**Quinone oxidoreductase (Cryz), Mus musculus (entries 1 to 198 of 396)**

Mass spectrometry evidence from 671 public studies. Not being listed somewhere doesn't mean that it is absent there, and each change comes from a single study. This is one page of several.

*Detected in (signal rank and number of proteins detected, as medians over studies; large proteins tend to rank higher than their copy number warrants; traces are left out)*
- kidney — rank 110 of 4600 (29 studies, middle half 75 to 160)
- kidney cortex — rank 110 of 1700 (2 studies, 71 to 160)
- kidney (Mus musculus with Mouse kidney parvovirus) — rank 130 of 2100 (1 study)
- nucleus pulposus — rank 260 of 4300 (1 study)
- reprogrammed hepatocytes — rank 300 of 3800 (1 study)
- glomerulus — rank 310 of 4200 (5 studies, 220 to 670)
- abscess interface (Mus musculus with Staphylococcus aureus) — rank 240 of 2200 (1 study)
- cortical GFP-negative cells — rank 400 of 4700 (1 study)
- liver — rank 390 of 4400 (98 studies, middle half 320 to 500)
- kidney tubules — rank 460 of 6100 (2 studies, 440 to 480)
- urine — rank 250 of 1300 (2 studies, 240 to 260)
- EpH4 cells — rank 310 of 1800 (1 study)
- astrocytes — rank 710 of 6800 (2 studies, 590 to 820)
- kidney abscess (Mus musculus with Staphylococcus aureus) — rank 410 of 2100 (1 study)
- MH22a cells — rank 720 of 6300 (1 study)
- podocytes — rank 690 of 5500 (2 studies, 540 to 830)
- mini-oocytes — rank 750 of 6000 (1 study)
- primary hepatocytes — rank 700 of 4900 (2 studies, 380 to 1000)
- muscle-tendon junction — rank 600 of 3400 (1 study)
- glomeruli — rank 1000 of 9700 (1 study)
- CT26 cells — rank 510 of 2100 (1 study)
- lung fibroblasts — rank 970 of 7100 (1 study)
- gonadal adipose tissue — rank 960 of 6400 (1 study)
- lens fiber cells — rank 580 of 2300 (1 study)
- brown adipose tissue — rank 760 of 3800 (12 studies, middle half 680 to 790)
- renal proximal tubule cells — rank 570 of 2000 (1 study)
- splenic red pulp macrophages — rank 1000 of 6400 (1 study)
- rectus femoris muscle — rank 660 of 2700 (1 study)
- hepatocytes — rank 800 of 3900 (5 studies, 270 to 1600)
- left atrium — rank 940 of 5300 (2 studies, 840 to 1000)
- neural retina — rank 1000 of 6200 (2 studies, 910 to 1200)
- right atrium — rank 980 of 5500 (2 studies, 880 to 1100)
- cortical astrocytes — rank 1100 of 6500 (1 study)
- AML12 cells — rank 880 of 4100 (3 studies, 530 to 1000)
- embryo — rank 1000 of 5400 (2 studies, 48 to 2000)
- peripheral nerve — rank 760 of 2900 (1 study)
- cortex — rank 920 of 4200 (3 studies, 680 to 1500)
- cochlea — rank 510 of 1300 (1 study)
- subcutaneous adipose tissue — rank 1100 of 6200 (2 studies, 810 to 1500)
- visceral adipose tissue — rank 1200 of 6300 (2 studies, 780 to 1500)
- testis — rank 1000 of 5200 (9 studies, middle half 840 to 1200)
- embryo head — rank 1300 of 7400 (1 study)
- cancer-associated fibroblasts — rank 1100 of 5500 (1 study)
- retina — rank 930 of 3800 (14 studies, middle half 770 to 1000)
- cardiomyocytes — rank 1200 of 5800 (2 studies, 840 to 1500)
- Ba/F3 cells — rank 1100 of 4900 (3 studies, 1100 to 1900)
- BV-2 cells — rank 1200 of 6000 (5 studies, 1000 to 3600)
- lens — rank 890 of 3100 (2 studies, 580 to 1200)
- subcutaneous white adipose tissue — rank 1300 of 6100 (3 studies, 970 to 1600)
- nucleus accumbens — rank 960 of 3400 (2 studies, 940 to 980)
- large intestine — rank 1400 of 7300 (1 study)
- microglia — rank 1300 of 6000 (9 studies, middle half 1000 to 1300)
- 3T3-L1 adipocytes — rank 900 of 3000 (1 study)
- adipose tissue — rank 1300 of 6500 (1 study)
- quadriceps muscle — rank 930 of 3100 (3 studies, 760 to 1300)
- pancreatic islets — rank 1300 of 5900 (5 studies, 980 to 1600)
- skeletal muscle — rank 960 of 3300 (13 studies, middle half 840 to 1200)
- epididymal white adipose tissue — rank 1200 of 4800 (5 studies, 820 to 2100)
- spinal cord — rank 1000 of 3400 (4 studies, 910 to 1600)
- gastrocnemius muscle — rank 960 of 3100 (6 studies, 800 to 1300)
- right ventricle — rank 1200 of 4900 (3 studies, 990 to 1300)
- thoracic aorta — rank 1600 of 7900 (1 study)
- iKras PDAC cells — rank 1300 of 5100 (1 study)
- forebrain — rank 1200 of 4700 (2 studies, 1000 to 1400)
- pancreas — rank 1500 of 7000 (3 studies, 1200 to 1700)
- C2C12 cells — rank 1400 of 6100 (2 studies, 1100 to 1700)
- cultured hippocampal neurons — rank 1200 of 4400 (1 study)
- heart — rank 1200 of 4100 (27 studies, middle half 1000 to 1400)
- soleus muscle — rank 1200 of 4200 (7 studies, 350 to 1400)
- glomerular endothelial cells — rank 1200 of 4000 (1 study)
- tendon — rank 1100 of 3600 (1 study)
- hypothalamus — rank 1200 of 3900 (9 studies, middle half 920 to 1400)
- cultured microglia — rank 1600 of 7000 (1 study)
- peritoneal macrophages — rank 1600 of 6800 (1 study)
- pluripotent stem cells — rank 1600 of 7000 (1 study)
- left ventricle — rank 1300 of 4800 (5 studies, 1000 to 1600)
- liver sinusoidal endothelial cells — rank 1500 of 6500 (1 study)
- ovary — rank 1600 of 6900 (2 studies, 1300 to 1900)
- brain — rank 1400 of 5000 (42 studies, middle half 1200 to 1700)
- thalamus — rank 1400 of 5200 (2 studies, 1000 to 1700)
- cortico-hippocampal neurons — rank 1200 of 3800 (1 study)
- heart left ventricle — rank 1300 of 4600 (4 studies, 1000 to 1600)
- striatum — rank 1400 of 5100 (9 studies, middle half 1300 to 1500)
- fetal liver HSPCs — rank 1200 of 3800 (1 study)
- CGR8 cells — rank 1600 of 6000 (1 study)
- kidney glomerulus — rank 1900 of 8800 (1 study)
- cortical cultures — rank 1300 of 4200 (1 study)
- suprachiasmatic nucleus — rank 800 of 1500 (1 study)
- brain endothelial cells — rank 1400 of 4300 (5 studies, 1200 to 1800)
- liver endothelial cells — rank 1400 of 4100 (1 study)
- hippocampus — rank 1400 of 4300 (42 studies, middle half 1200 to 1600)
- stomach — rank 1900 of 7700 (3 studies, 1200 to 2900)
- spinal cord stem cell cultures — rank 1500 of 4900 (1 study)
- heart infarct border zone — rank 1200 of 2900 (1 study)
- neural stem cells — rank 1300 of 3700 (4 studies, 710 to 2000)
- small cell lung cancer cells — rank 1700 of 5700 (1 study)
- midbrain — rank 1600 of 5100 (1 study)
- mesangial cells — rank 1300 of 3500 (1 study)
- lung — rank 1700 of 6000 (16 studies, middle half 1500 to 2300)
- RAW264.7 cells — rank 1600 of 5300 (3 studies, 1400 to 1800)
- hepatoma cells — rank 2100 of 8600 (1 study)
- B16-F10 cells — rank 1900 of 7400 (1 study)
- mIMCD-3 cells — rank 1600 of 5100 (2 studies, 1000 to 2200)
- Hepa 1-6 cells — rank 1800 of 6100 (2 studies, 1600 to 1900)
- Hoxb8-derived macrophages — rank 1600 of 5100 (2 studies, 1400 to 1900)
- cerebellum — rank 1400 of 3600 (11 studies, middle half 1200 to 1800)
- B16 cells — rank 1700 of 5600 (1 study)
- prefrontal cortex — rank 1700 of 5600 (4 studies, 1500 to 2200)
- round spermatids — rank 1800 of 6100 (2 studies, 1500 to 2200)
- skin fibroblasts — rank 1700 of 5400 (1 study)
- diaphragm — rank 1800 of 6100 (1 study)
- cerebrospinal fluid — rank 1300 of 2800 (1 study)
- spermatogonia — rank 1800 of 5900 (2 studies, 1400 to 2200)
- dentate gyrus granule cell layer — rank 1500 of 3700 (1 study)
- neocortex — rank 1700 of 5100 (1 study)
- corpus callosum — rank 1700 of 5100 (2 studies, 1600 to 1800)
- LLC cells — rank 1800 of 5500 (1 study)
- retinal progenitor cells — rank 1700 of 4700 (1 study)
- colon epithelial cells — rank 2000 of 6800 (3 studies, 1800 to 2600)
- cerebral cortex — rank 1700 of 4800 (14 studies, middle half 1500 to 2000)
- sperm — rank 1600 of 4200 (3 studies, 1300 to 2500)
- muscle — rank 1400 of 3500 (1 study)
- lung adenocarcinoma cells — rank 1800 of 5500 (1 study)
- MutuDC cells — rank 2000 of 6400 (1 study)
- caudate putamen — rank 950 of 1500 (1 study)
- Pfa1 cells — rank 1600 of 4100 (1 study)
- embryonic stem cells — rank 1800 of 5000 (23 studies, middle half 1400 to 2600)
- cortical cultures (Mus musculus with Human alphaherpesvirus 1) — rank 1600 of 4100 (1 study)
- aortic arch — rank 1000 of 1700 (1 study)
- muscle stem cells — rank 1900 of 5900 (2 studies, 1600 to 2200)
- oocytes — rank 1500 of 3700 (3 studies, 1500 to 2200)
- full-grown oocytes — rank 1600 of 3800 (2 studies, 1200 to 1900)
- brainstem — rank 1800 of 5000 (2 studies, 1500 to 2100)
- E0771 cells — rank 2000 of 6000 (1 study)
- hippocampal neurons — rank 2200 of 7300 (2 studies, 1200 to 3200)
- immortalized bone marrow-derived macrophages — rank 1600 of 3900 (4 studies, 1000 to 1700)
- tibialis anterior muscle — rank 1200 of 2000 (3 studies, 1100 to 1200)
- spleen — rank 2300 of 7800 (8 studies, middle half 2000 to 2500)
- ML-1 cells — rank 2200 of 7000 (1 study)
- blood plasma — rank 990 of 1400 (2 studies, 320 to 1700)
- ventral tegmental area — rank 1500 of 3200 (1 study)
- ventral mesencephalon — rank 1000 of 1500 (1 study)
- frontal cortex — rank 1700 of 4200 (3 studies, 710 to 2300)
- cecum — rank 1700 of 4200 (1 study)
- medial forebrain bundle — rank 1000 of 1500 (1 study)
- spermatocytes — rank 2200 of 7000 (1 study)
- tenocytes — rank 2100 of 6200 (1 study)
- NIH-3T3 cells — rank 1800 of 4600 (8 studies, middle half 1500 to 1800)
- pericytes — rank 1900 of 5000 (1 study)
- C2C12 myotubes — rank 1600 of 3800 (3 studies, 1500 to 2600)
- bEnd.3 cells — rank 2000 of 5300 (2 studies, 1700 to 2200)
- N9 microglia — rank 2200 of 6300 (1 study)
- colon (Mus musculus with Citrobacter rodentium) — rank 1900 of 4700 (1 study)
- kidney medullary cells — rank 1800 of 4200 (1 study)
- calvarial osteoblasts — rank 1900 of 4800 (1 study)
- CLU177 cells — rank 1800 of 4100 (1 study)
- aorta — rank 1800 of 4000 (4 studies, 1200 to 2400)
- sciatic nerve — rank 2200 of 6400 (5 studies, 760 to 2400)
- distal colon — rank 2200 of 6000 (1 study)
- dentate gyrus — rank 1800 of 3800 (2 studies, 1500 to 2000)
- sublingual gland — rank 1800 of 3900 (1 study)
- lung tumor-derived cells — rank 1300 of 2000 (1 study)
- proximal colon — rank 2300 of 5900 (1 study)
- colon — rank 2000 of 4800 (7 studies, 1700 to 3400)
- gonadal white adipocytes — rank 2600 of 7600 (1 study)
- pancreatic epithelial cells — rank 2200 of 5400 (1 study)
- LM3 cells — rank 2200 of 5800 (1 study)
- cortical neurons — rank 2200 of 5500 (5 studies, 1200 to 4000)
- hippocampal CA pyramidal cell layer — rank 1800 of 3800 (1 study)
- head — rank 2300 of 5800 (1 study)
- aortic root — rank 1500 of 2400 (1 study)
- embryonic fibroblasts — rank 2400 of 6400 (20 studies, middle half 2100 to 2800)
- colon epithelium (Mus musculus with Citrobacter rodentium) — rank 2400 of 6300 (1 study)
- posterior presomitic mesoderm — rank 2600 of 7400 (1 study)
- 1-cell embryo — rank 1500 of 2500 (1 study)
- dorsal root ganglion — rank 2700 of 7900 (3 studies, 2700 to 2800)
- spinal cord neural stem cells — rank 2200 of 5400 (1 study)
- neuroblastoma tumor — rank 2800 of 8200 (2 studies, 2200 to 3300)
- inhibitory forebrain neurons — rank 1900 of 3800 (1 study)
- submandibular gland — rank 1900 of 3900 (1 study)
- mixed forebrain culture — rank 1800 of 3300 (1 study)
- 2-cell embryo — rank 1500 of 2200 (1 study)
- mammary tumor cells — rank 1600 of 2700 (1 study)
- oocytes and preimplantation embryos — rank 1600 of 2600 (1 study)
- olfactory bulb — rank 1900 of 3600 (3 studies, 1100 to 2300)
- gastruloids — rank 2200 of 5000 (1 study)
- spinal cord macrophages — rank 2900 of 8400 (1 study)
- MPC3 cells — rank 1600 of 2500 (1 study)
- IMG microglial cells — rank 2800 of 7700 (2 studies, 2500 to 3100)
- primary neurons — rank 3100 of 9200 (1 study)
- medial prefrontal cortex — rank 1600 of 2400 (1 study)
- anterior presomitic mesoderm — rank 2800 of 7500 (1 study)
- morula — rank 2100 of 4300 (2 studies, 1800 to 2500)
- pancreatic cancer cells — rank 2700 of 7100 (1 study)
- circle of Willis — rank 2100 of 4000 (1 study)
- GT1-7 cells — rank 2000 of 3700 (1 study)
- skin — rank 2500 of 5400 (2 studies, 1400 to 3500)
- NCU10K cells — rank 2000 of 3600 (1 study)